# Mus musculus Myo7b Unconventional myosin-VIIb [Q99MZ6]

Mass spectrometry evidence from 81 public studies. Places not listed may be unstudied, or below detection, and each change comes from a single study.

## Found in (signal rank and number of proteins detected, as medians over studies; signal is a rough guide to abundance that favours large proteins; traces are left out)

colon epithelium (Mus musculus with Citrobacter rodentium) [rank 280 of 6300 (1 study)]
proximal colon [rank 380 of 5900 (1 study)]
small intestine [rank 400 of 5200 (3 studies, 350 to 780)]
distal colon [rank 490 of 6000 (1 study)]
ileum [rank 410 of 3800 (2 studies, 230 to 590)]
colon epithelial cells [rank 520 of 5800 (4 studies, 130 to 1100)]
Paneth cells (Mus musculus with Salmonella enterica) [rank 590 of 4600 (1 study)]
Paneth cells [rank 590 of 4600 (1 study)]
cecum [rank 590 of 4200 (1 study)]
intestinal organoids [rank 620 of 4600 (3 studies, 370 to 1300)]
small intestine epithelium [rank 640 of 4200 (2 studies, 580 to 710)]
colon (Mus musculus with Citrobacter rodentium) [rank 700 of 4700 (1 study)]
jejunum [rank 760 of 4500 (4 studies, 57 to 1100)]
feces (microbial community with Mus musculus) [rank 330 of 720 (2 studies, 210 to 450)]
intestinal villus [rank 400 of 1000 (1 study)]
urine [rank 320 of 640 (1 study)]
ileum (Mus musculus with Schistosoma mansoni) [rank 420 of 1100 (1 study)]
intestine [rank 1000 of 6000 (4 studies, 91 to 1500)]
kidney [rank 1000 of 5100 (26 studies, middle half 570 to 1400)]
feces [rank 530 of 990 (1 study)]
large intestine [rank 1500 of 7300 (1 study)]
intestinal epithelial cells [rank 1600 of 7300 (1 study)]
intestinal crypts [rank 1200 of 3800 (2 studies, 520 to 1900)]
colon [rank 1200 of 3700 (10 studies, middle half 900 to 1500)]
colonic mucus [rank 960 of 1500 (1 study)]
kidney tubules [rank 2000 of 6100 (2 studies, 1800 to 2100)]
cortical GFP-negative cells [rank 2000 of 4700 (1 study)]
glomerulus [rank 2000 of 4100 (4 studies, 1700 to 2800)]
glomeruli [rank 3600 of 9700 (1 study)]
sperm [rank 2500 of 4200 (1 study)]
heart [rank 3500 of 5400 (2 studies, 2600 to 4500)]
kidney glomerulus [rank 5000 of 8800 (1 study)]
stomach [rank 4800 of 7700 (1 study)]
testis [rank 5200 of 7900 (2 studies, 3200 to 7200)]

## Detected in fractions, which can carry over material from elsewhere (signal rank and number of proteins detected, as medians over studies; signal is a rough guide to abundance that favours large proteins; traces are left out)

kidney, integral membranes [rank 17 of 1700 (1 study)]
intestine, integral membranes [rank 27 of 1900 (1 study)]
intestinal organoids, mitochondria [rank 160 of 2700 (1 study)]
kidney, extracted fraction [rank 210 of 2300 (1 study)]

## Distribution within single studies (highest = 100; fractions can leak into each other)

kidney 100, liver 15, brain 9
kidney 100, liver 21, brain 18

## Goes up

cecum of adult female C57BL/6J mice | germ-free vs conventional microbiota | 1.8x (n=7)
isolated colonic epithelial cells of mice | epithelial Dhps deletion vs floxed control, both infected with Citrobacter rodentium | 1.8x (n=3)
EpCAM+ colonic epithelial cells sorted from distal colon of C57BL/6 mice | C. rodentium-attached vs non-attached cells, wild-type infection at 6 dpi | 1.4x (n=3)
kidney of C57BL/6J mice | 4 weeks vs 1 week of age | 2.4x (n=10)

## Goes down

EpCAM+ colonic epithelial cells sorted from distal colon of C57BL/6 mice | wild-type C. rodentium-attached cells (6 dpi) vs uninfected | 1.4x (n=3)
EpCAM+ colonic epithelial cells sorted from distal colon of C57BL/6 mice | CRM12 C. rodentium-attached cells (6 dpi) vs uninfected | 1.3x (n=3)
kidney of adult mice | unilateral ureteral obstruction vs sham operation | 140x (n=5)
spleen of C57BL/6J mice | 8 weeks vs 4 weeks of age | 2.2x (n=10)

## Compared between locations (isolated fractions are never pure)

laser-capture microdissected regions of mouse small intestine | crypt region (Paneth cell-enriched) vs villi | 2.3x lower (n=3)
Mus musculus | villi vs crypts, both pair-fed | 1.9x higher (n=7)
Mus musculus | kidney vs brain | 11x higher (n=2)
Mus musculus | kidney vs brain | 5.4x higher (n=2)
Mus musculus nuclear extract | kidney vs liver, ZT10 | 11x higher (n=3)
Mus musculus | liver vs brain | 1.6x higher (n=2)